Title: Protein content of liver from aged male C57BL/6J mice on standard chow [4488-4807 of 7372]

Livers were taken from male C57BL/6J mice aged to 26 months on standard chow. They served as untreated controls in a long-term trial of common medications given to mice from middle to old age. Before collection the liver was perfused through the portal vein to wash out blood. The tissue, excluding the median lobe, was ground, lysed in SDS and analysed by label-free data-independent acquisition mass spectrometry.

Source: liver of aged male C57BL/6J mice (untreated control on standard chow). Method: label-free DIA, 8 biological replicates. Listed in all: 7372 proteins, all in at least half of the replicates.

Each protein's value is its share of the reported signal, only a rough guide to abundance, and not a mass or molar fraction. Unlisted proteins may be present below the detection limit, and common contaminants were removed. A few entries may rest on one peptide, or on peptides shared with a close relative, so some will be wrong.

Rank	Gene	Accession	Description	Abundance (ppm)	Seen in
4488	Atp7b	Q64446	Copper-transporting ATPase 2	6.3	8/8
4489	B4galnt1	Q09200	Beta-1,4 N-acetylgalactosaminyltransferase 1	6.3	8/8
4490	Magi1	Q6RHR9	Membrane-associated guanylate kinase, WW and PDZ domain-containing protein 1	6.3	8/8
4491	Rabl6	Q5U3K5	Rab-like protein 6	6.3	8/8
4492	Dpf2	Q61103	Zinc finger protein ubi-d4	6.3	8/8
4493	Pald1	P70261	Paladin	6.3	8/8
4494	Cd163	Q2VLH6	Scavenger receptor cysteine-rich type 1 protein M130	6.3	8/8
4495	Psen2	Q61144	Presenilin-2	6.3	8/8
4496	Gfra1	P97785	GDNF family receptor alpha-1	6.3	8/8
4497	Phldb2	Q8K1N2	Pleckstrin homology-like domain family B member 2	6.3	8/8
4498	Map2k6	P70236	Dual specificity mitogen-activated protein kinase kinase 6	6.3	8/8
4499	Nectin1	Q9JKF6	Nectin-1	6.3	8/8
4500	Creb1	Q01147	Cyclic AMP-responsive element-binding protein 1	6.3	8/8
4501	Pigk	Q9CXY9	GPI-anchor transamidase	6.3	8/8
4502	Masp1	P98064	Mannan-binding lectin serine protease 1	6.3	8/8
4503	Myo1g	Q5SUA5	Unconventional myosin-Ig	6.3	8/8
4504	Dph5	Q9CWQ0	Diphthine methyl ester synthase	6.3	8/8
4505	Gnl3	Q8CI11	Guanine nucleotide-binding protein-like 3	6.3	8/8
4506	Yrdc	Q3U5F4	Threonylcarbamoyl-AMP synthase	6.3	8/8
4507	Ptk2b	Q9QVP9	Protein-tyrosine kinase 2-beta	6.3	8/8
4508	Smarca2	Q6DIC0	SWI/SNF-related matrix-associated actin-dependent regulator of chromatin subfamily A member 2	6.3	8/8
4509	Ptpn9	O35239	Tyrosine-protein phosphatase non-receptor type 9	6.3	8/8
4510	Stim2	P83093	Stromal interaction molecule 2	6.3	8/8
4511	Itgb5	O70309	Integrin beta-5	6.3	8/8
4512	Bcl2l1	Q64373	Bcl-2-like protein 1	6.3	8/8
4513	Sil1	Q9EPK6	Nucleotide exchange factor SIL1	6.3	8/8
4514	Oasl2	Q9Z2F2	2'-5'-oligoadenylate synthase-like protein 2	6.3	7/8
4515	Cpeb2	Q812E0	Cytoplasmic polyadenylation element-binding protein 2	6.2	8/8
4516	Txlng	Q8BHN1	Gamma-taxilin	6.2	8/8
4517	Mapk10/Mapk8/Mapk9	Q61831	Mitogen-activated protein kinase 10	6.2	6/8
4518	Pom121	Q8K3Z9	Nuclear envelope pore membrane protein POM 121	6.2	8/8
4519	Cyba	Q61462	Cytochrome b-245 light chain	6.2	7/8
4520	Mapt	P10637	Microtubule-associated protein tau	6.2	8/8
4521	Acot11	Q8VHQ9	Acyl-coenzyme A thioesterase 11	6.2	8/8
4522	Gtpbp8	Q9CY28	GTP-binding protein 8	6.2	8/8
4523	Yy1	Q00899	Transcriptional repressor protein YY1	6.2	8/8
4524	Rgl3	Q3UYI5	Ral guanine nucleotide dissociation stimulator-like 3	6.2	8/8
4525	Gatad2b	Q8VHR5	Transcriptional repressor p66-beta	6.2	8/8
4526	Slc8a2	Q8K596	Sodium/calcium exchanger 2	6.2	8/8
4527	Immp2l	Q8BPT6	Mitochondrial inner membrane protease subunit 2	6.2	8/8
4528	Zc3h4	Q6ZPZ3	Zinc finger CCCH domain-containing protein 4	6.2	8/8
4529	Stra6l	Q9DBN1	Stimulated by retinoic acid gene 6 protein-like	6.2	8/8
4530	Itfg2	Q91WI7	KICSTOR complex protein ITFG2	6.2	8/8
4531	Kifbp	Q6ZPU9	KIF-binding protein	6.2	8/8
4532	Nudt6	Q8CH40	Nucleoside diphosphate-linked moiety X motif 6	6.2	8/8
4533	Art4	Q9CRA0	Ecto-ADP-ribosyltransferase 4	6.2	8/8
4534	Nhsl3	A2A7S8	NHS-like protein 3	6.2	8/8
4535	Epb42	P49222	Protein 4.2	6.2	8/8
4536	Lmbrd2	Q8C561	G-protein coupled receptor-associated protein LMBRD2	6.2	8/8
4537	Tmem9/Tmem9b	Q9CR23	Proton-transporting V-type ATPase complex assembly regulator TMEM9	6.2	8/8
4538	Usp8	Q80U87	Ubiquitin carboxyl-terminal hydrolase 8	6.2	8/8
4539	Senp3	Q9EP97	Sentrin-specific protease 3	6.2	8/8
4540	Tlcd2	Q8VC26	TLC domain-containing protein 2	6.2	8/8
4541	Fabp3	P11404	Fatty acid-binding protein, heart	6.2	7/8
4542	Slc35a1	Q61420	CMP-sialic acid transporter	6.2	8/8
4543	Tbcc	Q8VCN9	Tubulin-specific chaperone C	6.2	8/8
4544	Ctps2	P70303	CTP synthase 2	6.2	8/8
4545	Gpat3	Q8C0N2	Glycerol-3-phosphate acyltransferase 3	6.2	8/8
4546	Nisch	Q80TM9	Nischarin	6.2	8/8
4547	Itgav	P43406	Integrin alpha-V	6.2	8/8
4548	Rbm4/Rbm4b	Q8C7Q4	RNA-binding protein 4	6.2	8/8
4549	Heatr5b	Q8C547	HEAT repeat-containing protein 5B	6.2	8/8
4550	Rpp25l	Q99JH1	Ribonuclease P protein subunit p25-like protein	6.2	7/8
4551	Mpdz	Q8VBX6	Multiple PDZ domain protein	6.1	8/8
4552	Hk3	Q3TRM8	Hexokinase-3	6.1	8/8
4553	Zfpl1	Q9DB43	Zinc finger protein-like 1	6.1	8/8
4554	Apba3	O88888	Amyloid-beta A4 precursor protein-binding family A member 3	6.1	8/8
4555	Mtmr10	Q7TPM9	Myotubularin-related protein 10	6.1	8/8
4556	Trim21	Q62191	E3 ubiquitin-protein ligase TRIM21	6.1	8/8
4557	Pfkp	Q9WUA3	ATP-dependent 6-phosphofructokinase, platelet type	6.1	8/8
4558	Pyroxd2	Q3U4I7	Pyridine nucleotide-disulfide oxidoreductase domain-containing protein 2	6.1	8/8
4559	Zbp1	Q9QY24	Z-DNA-binding protein 1	6.1	8/8
4560	Pdcd2	P46718	Programmed cell death protein 2	6.1	8/8
4561	Il16	O54824	Pro-interleukin-16	6.1	8/8
4562	Chchd6	Q91VN4	MICOS complex subunit Mic25	6.1	8/8
4563	Mpo	P11247	Myeloperoxidase	6.1	8/8
4564	Bnip3l	Q9Z2F7	BCL2/adenovirus E1B 19 kDa protein-interacting protein 3-like	6.1	8/8
4565	Dnajc21	E9Q8D0	DnaJ homolog subfamily C member 21	6.1	8/8
4566	Tssc4	Q9JHE7	U5 small nuclear ribonucleoprotein TSSC4	6.1	8/8
4567	Ms4a4d	Q99N05	Membrane-spanning 4-domains subfamily A member 4D	6.1	7/8
4568	Wwp1	Q8BZZ3	NEDD4-like E3 ubiquitin-protein ligase WWP1	6.1	8/8
4569	Ypel5	P62700	Protein yippee-like 5	6.1	8/8
4570	Rel/Rela	P15307	Proto-oncogene c-Rel	6.1	8/8
4571	Pak1ip1	Q9DCE5	p21-activated protein kinase-interacting protein 1	6.1	8/8
4572	Rcn3	Q8BH97	Reticulocalbin-3	6.1	8/8
4573	Appl2	Q8K3G9	DCC-interacting protein 13-beta	6.1	8/8
4574	Dhrsx	Q8VBZ0	Polyprenol dehydrogenase	6.1	8/8
4575	Nup88	Q8CEC0	Nuclear pore complex protein Nup88	6.1	8/8
4576	Ghdc	Q99J23	GH3 domain-containing protein	6.1	8/8
4577	Tmed1	Q3V009	Transmembrane emp24 domain-containing protein 1	6.1	8/8
4578	Bcr	Q6PAJ1	Breakpoint cluster region protein	6.1	8/8
4579	Daam1	Q8BPM0	Disheveled-associated activator of morphogenesis 1	6.1	8/8
4580	Dnajc5	P60904	DnaJ homolog subfamily C member 5	6.1	8/8
4581	Ly6e	Q64253	Lymphocyte antigen 6E	6	6/8
4582	Dnph1	Q80VJ3	5-hydroxymethyl-dUMP N-hydrolase	6	8/8
4583	Nck2/Nck1	O55033	Cytoplasmic protein NCK2	6	8/8
4584	Akap12	Q9WTQ5	A-kinase anchor protein 12	6	8/8
4585	Cdc37l1	Q9CZP7	Hsp90 co-chaperone Cdc37-like 1	6	8/8
4586	Tmem168	Q91VX9	Transmembrane protein 168	6	8/8
4587	Pid1	Q3UBG2	PTB-containing, cubilin and LRP1-interacting protein	6	8/8
4588	Nfix	P70257	Nuclear factor 1 X-type	6	8/8
4589	Dock1	Q8BUR4	Dedicator of cytokinesis protein 1	6	8/8
4590	Nol6	Q8R5K4	Nucleolar protein 6	6	8/8
4591	Nvl	Q9DBY8	Nuclear valosin-containing protein-like	6	8/8
4592	Reps2	Q80XA6	RalBP1-associated Eps domain-containing protein 2	6	8/8
4593	F13a1	Q8BH61	Coagulation factor XIII A chain	6	8/8
4594	Pum3	Q8BKS9	Pumilio homolog 3	6	8/8
4595	Rabep2	Q91WG2	Rab GTPase-binding effector protein 2	6	8/8
4596	Amph	Q7TQF7	Amphiphysin	6	8/8
4597	Ube2o	Q6ZPJ3	(E3-independent) E2 ubiquitin-conjugating enzyme UBE2O	6	8/8
4598	Ppp1r11	Q8K1L5	E3 ubiquitin-protein ligase PPP1R11	6	8/8
4599	Dennd2b	Q924W7	DENN domain-containing protein 2B	6	8/8
4600	Gp1bb	P56400	Platelet glycoprotein Ib beta chain	6	7/8
4601	Smad1/Smad5	P70340	Mothers against decapentaplegic homolog 1	6	8/8
4602	P4ha1	Q60715	Prolyl 4-hydroxylase subunit alpha-1	6	8/8
4603	Fhod1	Q6P9Q4	FH1/FH2 domain-containing protein 1	6	8/8
4604	Ptpra	P18052	Receptor-type tyrosine-protein phosphatase alpha	6	8/8
4605	Wwc1	Q5SXA9	Protein KIBRA	6	8/8
4606	Golga3	P55937	Golgin subfamily A member 3	6	8/8
4607	Zc3hc1	Q80YV2	Zinc finger C3HC-type protein 1	6	8/8
4608	Pnpla6	Q3TRM4	Patatin-like phospholipase domain-containing protein 6	5.9	8/8
4609	Dcaf7	P61963	DDB1- and CUL4-associated factor 7	5.9	8/8
4610	Selenop	P70274	Selenoprotein P	5.9	8/8
4611	Aqp11	Q8BHH1	Aquaporin-11	5.9	8/8
4612	Camsap3	Q80VC9	Calmodulin-regulated spectrin-associated protein 3	5.9	8/8
4613	Arhgef16	Q3U5C8	Rho guanine nucleotide exchange factor 16	5.9	8/8
4614	Vps37a	Q8CHS8	Vacuolar protein sorting-associated protein 37A	5.9	8/8
4615	Rcsd1	Q3UZA1	CapZ-interacting protein	5.9	8/8
4616	Chm	Q9QXG2	Rab proteins geranylgeranyltransferase component A 1	5.9	8/8
4617	Snca	O55042	Alpha-synuclein	5.9	8/8
4618	Lman2l	P59481	VIP36-like protein	5.9	8/8
4619	Slc25a31	Q3V132	ADP/ATP translocase 4	5.9	8/8
4620	Angptl3	Q9R182	Angiopoietin-related protein 3	5.9	8/8
4621	Fastkd5	Q7TMV3	FAST kinase domain-containing protein 5, mitochondrial	5.9	8/8
4622	Rcor1	Q8CFE3	REST corepressor 1	5.9	8/8
4623	Brd3	Q8K2F0	Bromodomain-containing protein 3	5.9	8/8
4624	Myorg	Q69ZQ1	Myogenesis-regulating glycosidase	5.9	8/8
4625	Irf2bp2	E9Q1P8	Interferon regulatory factor 2-binding protein 2	5.9	8/8
4626	Dus3l	Q91XI1	tRNA-dihydrouridine(47) synthase [NAD(P)(+)]-like	5.9	8/8
4627	Fto	Q8BGW1	Alpha-ketoglutarate-dependent dioxygenase FTO	5.9	8/8
4628	Sptlc1	O35704	Serine palmitoyltransferase 1	5.9	8/8
4629	Pus7	Q91VU7	Pseudouridylate synthase 7 homolog	5.8	8/8
4630	Trappc6b	Q9D289	Trafficking protein particle complex subunit 6B	5.8	8/8
4631	Cdh5	P55284	Cadherin-5	5.8	8/8
4632	Dym	Q8CHY3	Dymeclin	5.8	8/8
4633	Slc7a6os	Q7TPE5	Probable RNA polymerase II nuclear localization protein SLC7A6OS	5.8	8/8
4634	Relch	Q148V7	RAB11-binding protein RELCH	5.8	8/8
4635	Tbc1d22a	Q8R5A6	TBC1 domain family member 22A	5.8	8/8
4636	Pllp	Q9DCU2	Plasmolipin	5.8	7/8
4637	Cog8	Q9JJA2	Conserved oligomeric Golgi complex subunit 8	5.8	8/8
4638	Rap2a	Q80ZJ1	Ras-related protein Rap-2a	5.8	8/8
4639	Rps6ka3	P18654	Ribosomal protein S6 kinase alpha-3	5.8	8/8
4640	Agap3	Q8VHH5	Arf-GAP with GTPase, ANK repeat and PH domain-containing protein 3	5.8	8/8
4641	P03987	P03987	Ig gamma-3 chain C region	5.8	8/8
4642	Ddx18	Q8K363	ATP-dependent RNA helicase DDX18	5.8	8/8
4643	Uqcc5	Q8C1Q6	Ubiquinol-cytochrome c reductase complex assembly factor 5	5.8	8/8
4644	Fpgs	P48760	Folylpolyglutamate synthase, mitochondrial	5.8	8/8
4645	Cystm1	Q8K353	Cysteine-rich and transmembrane domain-containing protein 1	5.8	8/8
4646	Nfyb	P63139	Nuclear transcription factor Y subunit beta	5.8	8/8
4647	Nup188	Q6ZQH8	Nucleoporin NUP188	5.8	8/8
4648	Wdr45	Q91VM3	WD repeat domain phosphoinositide-interacting protein 4	5.8	8/8
4649	Ebna1bp2	Q9D903	Probable rRNA-processing protein EBP2	5.8	8/8
4650	Tnip2	Q99JG7	TNFAIP3-interacting protein 2	5.8	5/8
4651	Map7d1	A2AJI0	MAP7 domain-containing protein 1	5.8	8/8
4652	Pecam1	Q08481	Platelet endothelial cell adhesion molecule	5.8	8/8
4653	Dhrs13	Q5SS80	Dehydrogenase/reductase SDR family member 13	5.8	8/8
4654	Mmrn1	B2RPV6	Multimerin-1	5.8	8/8
4655	Ubxn7	Q6P5G6	UBX domain-containing protein 7	5.8	8/8
4656	Bacc1	Q9DCT6	BPTF-associated chromatin complex component 1	5.7	8/8
4657	Nifk	Q91VE6	MKI67 FHA domain-interacting nucleolar phosphoprotein	5.7	8/8
4658	Rnf123	Q5XPI3	E3 ubiquitin-protein ligase RNF123	5.7	8/8
4659	Ehbp1l1	Q99MS7	EH domain-binding protein 1-like protein 1	5.7	8/8
4660	Gcc1	Q9D4H2	GRIP and coiled-coil domain-containing protein 1	5.7	8/8
4661	Cnot9	Q9JKY0	CCR4-NOT transcription complex subunit 9	5.7	8/8
4662	Dock7/Dock6	Q8R1A4	Dedicator of cytokinesis protein 7	5.7	8/8
4663	Alas1	Q8VC19	5-aminolevulinate synthase, non-specific, mitochondrial	5.7	8/8
4664	Tmem186	Q9CR76	Transmembrane protein 186	5.7	8/8
4665	Nup43	P59235	Nucleoporin Nup43	5.7	8/8
4666	Alox5ap	P30355	Arachidonate 5-lipoxygenase-activating protein	5.7	8/8
4667	Clec1b	Q9JL99	C-type lectin domain family 1 member B	5.7	8/8
4668	Ubl7	Q91W67	Ubiquitin-like protein 7	5.7	8/8
4669	Jtb	O88824	Protein JTB	5.7	8/8
4670	Cradd	O88843	Death domain-containing protein CRADD	5.7	7/8
4671	Smndc1	Q8BGT7	Survival of motor neuron-related-splicing factor 30	5.7	8/8
4672	Grwd1	Q810D6	Glutamate-rich WD repeat-containing protein 1	5.7	8/8
4673	Slc3a1	Q91WV7	Amino acid transporter heavy chain SLC3A1	5.7	8/8
4674	Lztfl1	Q9JHQ5	Leucine zipper transcription factor-like protein 1	5.7	8/8
4675	Basp1	Q91XV3	Brain acid soluble protein 1	5.7	8/8
4676	Pet100	P0DJE0	Protein PET100 homolog, mitochondrial	5.7	8/8
4677	H2ac15	Q8CGP7	Histone H2A type 1-K	5.7	5/8
4678	Gypc	Q78HU7	Glycophorin-C	5.7	7/8
4679	Enpp4	Q8BTJ4	Bis(5'-adenosyl)-triphosphatase enpp4	5.7	8/8
4680	Rnf149	Q3U2C5	E3 ubiquitin-protein ligase RNF149	5.7	8/8
4681	Lpin2	Q99PI5	Phosphatidate phosphatase LPIN2	5.7	8/8
4682	Nenf	Q9CQ45	Neudesin	5.7	8/8
4683	Rbm5	Q91YE7	RNA-binding protein 5	5.7	8/8
4684	Nid1	P10493	Nidogen-1	5.6	8/8
4685	Nup107	Q8BH74	Nuclear pore complex protein Nup107	5.6	8/8
4686	Lsg1	Q3UM18	Large subunit GTPase 1 homolog	5.6	8/8
4687	Ilkap	Q8R0F6	Integrin-linked kinase-associated serine/threonine phosphatase 2C	5.6	8/8
4688	Mapre2	Q8R001	Microtubule-associated protein RP/EB family member 2	5.6	8/8
4689	Slc23a1	Q9Z2J0	Solute carrier family 23 member 1	5.6	8/8
4690	Aoc3	O70423	Amine oxidase [copper-containing] 3	5.6	6/8
4691	Rabgef1	Q9JM13	Rab5 GDP/GTP exchange factor	5.6	8/8
4692	F12	Q80YC5	Coagulation factor XII	5.6	8/8
4693	Plekho2	Q8K124	Pleckstrin homology domain-containing family O member 2	5.6	8/8
4694	Rmnd5a	Q80YQ8	E3 ubiquitin-protein ligase RMND5A	5.6	8/8
4695	Ppwd1	Q8CEC6	Peptidylprolyl isomerase domain and WD repeat-containing protein 1	5.6	8/8
4696	Entpd8	Q8K0L2	Ectonucleoside triphosphate diphosphohydrolase 8	5.6	8/8
4697	Usp16	Q99LG0	Ubiquitin carboxyl-terminal hydrolase 16	5.6	8/8
4698	Pip4p2	Q9CZX7	Type 2 phosphatidylinositol 4,5-bisphosphate 4-phosphatase	5.6	8/8
4699	Tm7sf3	Q9CRG1	Transmembrane 7 superfamily member 3	5.6	8/8
4700	Las1l	A2BE28	Ribosomal biogenesis protein LAS1L	5.6	8/8
4701	D3Ertd751e	Q8BGN2	UPF0462 protein C4orf33 homolog	5.6	8/8
4702	Gdap2	Q9DBL2	Ganglioside-induced differentiation-associated protein 2	5.6	8/8
4703	Prkca	P20444	Protein kinase C alpha type	5.6	8/8
4704	Uqcc1	Q9CWU6	Ubiquinol-cytochrome c reductase complex assembly factor 1	5.6	8/8
4705	Klc1	O88447	Kinesin light chain 1	5.6	8/8
4706	Sult2b1/Sult1d1	O35400	Sulfotransferase 2B1	5.6	6/8
4707	Luzp1	Q8R4U7	Leucine zipper protein 1	5.6	8/8
4708	Exosc4	Q921I9	Exosome complex component RRP41	5.6	8/8
4709	Prkrip1	Q9CWV6	PRKR-interacting protein 1	5.6	7/8
4710	Dpep1	P31428	Dipeptidase 1	5.6	8/8
4711	Gtpbp4	Q99ME9	GTP-binding protein 4	5.6	8/8
4712	Limd1	Q9QXD8	LIM domain-containing protein 1	5.6	8/8
4713	Ptpn12	P35831	Tyrosine-protein phosphatase non-receptor type 12	5.6	8/8
4714	Aqr	Q8CFQ3	RNA helicase aquarius	5.5	8/8
4715	Slc25a24	Q8BMD8	Mitochondrial adenyl nucleotide antiporter SLC25A24	5.5	8/8
4716	Bcar1	Q61140	Breast cancer anti-estrogen resistance protein 1	5.5	8/8
4717	Cpb2	Q9JHH6	Carboxypeptidase B2	5.5	8/8
4718	Cdk6	Q64261	Cyclin-dependent kinase 6	5.5	8/8
4719	Nanp	Q9CPT3	N-acylneuraminate-9-phosphatase	5.5	8/8
4720	Mcmbp	Q8R3C0	Mini-chromosome maintenance complex-binding protein	5.5	8/8
4721	Twf2	Q9Z0P5	Twinfilin-2	5.5	8/8
4722	Thoc7	Q7TMY4	THO complex subunit 7 homolog	5.5	8/8
4723	Baz1b	Q9Z277	Tyrosine-protein kinase BAZ1B	5.5	8/8
4724	Epdr1	Q99M71	Mammalian ependymin-related protein 1	5.5	8/8
4725	Hip1	Q8VD75	Huntingtin-interacting protein 1	5.5	8/8
4726	Hdgfl3	Q9JMG7	Hepatoma-derived growth factor-related protein 3	5.5	8/8
4727	Mrpl35	Q9CQL6	Large ribosomal subunit protein bL35m	5.5	8/8
4728	B4gat1	Q8BWP8	Beta-1,4-glucuronyltransferase 1	5.5	8/8
4729	Ano10	Q8BH79	Anoctamin-10	5.5	8/8
4730	Fam107b	Q3TGF2	Protein FAM107B	5.5	7/8
4731	Mrpl20	Q9CQL4	Large ribosomal subunit protein bL20m	5.5	8/8
4732	Mxra7	Q9CZH7	Matrix-remodeling-associated protein 7	5.5	8/8
4733	Imp3	Q921Y2	U3 small nucleolar ribonucleoprotein protein IMP3	5.5	8/8
4734	Poglut1	Q8BYB9	Protein O-glucosyltransferase 1	5.5	8/8
4735	Dcun1d4	Q8CCA0	DCN1-like protein 4	5.5	6/8
4736	Igkv12-41	P01635	Immunoglobulin kappa chain variable 12-41	5.5	8/8
4737	Toe1	Q9D2E2	Target of EGR1 protein 1	5.5	8/8
4738	Chuk	Q60680	Inhibitor of nuclear factor kappa-B kinase subunit alpha	5.4	8/8
4739	Galnt1	O08912	Polypeptide N-acetylgalactosaminyltransferase 1	5.4	8/8
4740	Lad1	P57016	Ladinin-1	5.4	8/8
4741	Gcc2	Q8CHG3	GRIP and coiled-coil domain-containing protein 2	5.4	8/8
4742	Ccdc127	Q3TC33	Coiled-coil domain-containing protein 127	5.4	8/8
4743	Pstk	Q8BP74	L-seryl-tRNA(Sec) kinase	5.4	8/8
4744	Kdm5a	Q3UXZ9	Lysine-specific demethylase 5A	5.4	8/8
4745	Aasdhppt	Q9CQF6	L-aminoadipate-semialdehyde dehydrogenase-phosphopantetheinyl transferase	5.4	8/8
4746	Gls	D3Z7P3	Glutaminase kidney isoform, mitochondrial	5.4	8/8
4747	Gtf2a1	Q99PM3	Transcription initiation factor IIA subunit 1	5.4	8/8
4748	Ccnk	O88874	Cyclin-K	5.4	8/8
4749	Dmap1	Q9JI44	DNA methyltransferase 1-associated protein 1	5.4	8/8
4750	Fen1	P39749	Flap endonuclease 1	5.4	8/8
4751	Sting1	Q3TBT3	Stimulator of interferon genes protein	5.4	7/8
4752	Med12	A2AGH6	Mediator of RNA polymerase II transcription subunit 12	5.4	8/8
4753	Lyve1	Q8BHC0	Lymphatic vessel endothelial hyaluronic acid receptor 1	5.4	7/8
4754	Oas3	Q8VI93	2'-5'-oligoadenylate synthase 3	5.4	6/8
4755	Cox16	Q9CR63	Cytochrome c oxidase assembly protein COX16 homolog, mitochondrial	5.4	8/8
4756	Gga2/Gga3/Gga1	Q6P5E6	ADP-ribosylation factor-binding protein GGA2	5.4	8/8
4757	H2-Q7	P14429	H-2 class I histocompatibility antigen, Q7 alpha chain	5.4	7/8
4758	Egln1	Q91YE3	Egl nine homolog 1	5.4	8/8
4759	Nelfa	Q8BG30	Negative elongation factor A	5.4	8/8
4760	Trmt1	Q3TX08	tRNA (guanine(26)-N(2))-dimethyltransferase	5.4	8/8
4761	Nfkbib	Q60778	NF-kappa-B inhibitor beta	5.4	8/8
4762	Oga	Q9EQQ9	Protein O-GlcNAcase	5.4	8/8
4763	Bud31	Q6PGH1	Protein BUD31 homolog	5.4	8/8
4764	Zcchc24	B2RVL6	Zinc finger CCHC domain-containing protein 24	5.4	8/8
4765	Qrich1	Q3UA37	Transcriptional regulator QRICH1	5.4	8/8
4766	Adgrl2	Q8JZZ7	Adhesion G protein-coupled receptor L2	5.4	8/8
4767	Klhl22	Q99JN2	Kelch-like protein 22	5.4	8/8
4768	Ppil4	Q9CXG3	Peptidyl-prolyl cis-trans isomerase-like 4	5.3	8/8
4769	Pcyt1b	Q811Q9	Choline-phosphate cytidylyltransferase B	5.3	8/8
4770	Dysf	Q9ESD7	Dysferlin	5.3	8/8
4771	Ptp4a2/Ptp4a1	O70274	Protein tyrosine phosphatase type IVA 2	5.3	8/8
4772	Slc7a5	Q9Z127	Large neutral amino acids transporter small subunit 1	5.3	8/8
4773	Pdzd11	Q9CZG9	PDZ domain-containing protein 11	5.3	8/8
4774	Cacul1	Q8R0X2	CDK2-associated and cullin domain-containing protein 1	5.3	8/8
4775	Mob3b	Q8VE04	MOB kinase activator 3B	5.3	8/8
4776	Pptc7	Q6NVE9	Protein phosphatase PTC7 homolog	5.3	8/8
4777	Atp9b	P98195	Probable phospholipid-transporting ATPase IIB	5.3	8/8
4778	Gipc3	Q8R5M0	PDZ domain-containing protein GIPC3	5.3	8/8
4779	Kmt2d	Q6PDK2	Histone-lysine N-methyltransferase 2D	5.3	8/8
4780	Cggbp1	Q8BHG9	CGG triplet repeat-binding protein 1	5.3	8/8
4781	Hook1	Q8BIL5	Protein Hook homolog 1	5.3	8/8
4782	Pde6d	O55057	Retinal rod rhodopsin-sensitive cGMP 3',5'-cyclic phosphodiesterase subunit delta	5.3	8/8
4783	Tox4	Q8BU11	TOX high mobility group box family member 4	5.3	8/8
4784	Aven	Q9D9K3	Cell death regulator Aven	5.3	8/8
4785	Vrk3	Q8K3G5	Serine/threonine-protein kinase VRK3	5.3	8/8
4786	Ascc1	Q9D8Z1	Activating signal cointegrator 1 complex subunit 1	5.3	8/8
4787	Itpk1	Q8BYN3	Inositol-tetrakisphosphate 1-kinase	5.3	8/8
4788	Usp33	Q8R5K2	Ubiquitin carboxyl-terminal hydrolase 33	5.3	8/8
4789	Igkv9-120	P01639	Immunoglobulin kappa chain variable 9-120	5.3	8/8
4790	Gla	P51569	Alpha-galactosidase A	5.3	8/8
4791	Crnkl1	P63154	Crooked neck-like protein 1	5.3	8/8
4792	Mif4gd	Q3UBZ5	MIF4G domain-containing protein	5.3	8/8
4793	Nbeal2	Q6ZQA0	Neurobeachin-like protein 2	5.3	8/8
4794	Spg21	Q9CQC8	Maspardin	5.3	8/8
4795	Stx16	Q8BVI5	Syntaxin-16	5.3	8/8
4796	Mad1l1	Q9WTX8	Mitotic spindle assembly checkpoint protein MAD1	5.3	8/8
4797	Rint1	Q8BZ36	RAD50-interacting protein 1	5.3	8/8
4798	Adissp	Q9D1K7	Adipose-secreted signaling protein	5.3	8/8
4799	Apcs	P12246	Serum amyloid P-component	5.3	8/8
4800	Nup37	Q9CWU9	Nucleoporin Nup37	5.2	8/8
4801	Nat9	Q3UG98	Alpha/beta-tubulin-N-acetyltransferase 9	5.2	8/8
4802	Pdcl3	Q8BVF2	Phosducin-like protein 3	5.2	8/8
4803	Mlx	O08609	Max-like protein X	5.2	8/8
4804	Smchd1	Q6P5D8	Structural maintenance of chromosomes flexible hinge domain-containing protein 1	5.2	8/8
4805	Rabep1	O35551	Rab GTPase-binding effector protein 1	5.2	8/8
4806	Pofut1	Q91ZW2	GDP-fucose protein O-fucosyltransferase 1	5.2	8/8
4807	Mapk8/Mapk9	Q91Y86	Mitogen-activated protein kinase 8	5.2	8/8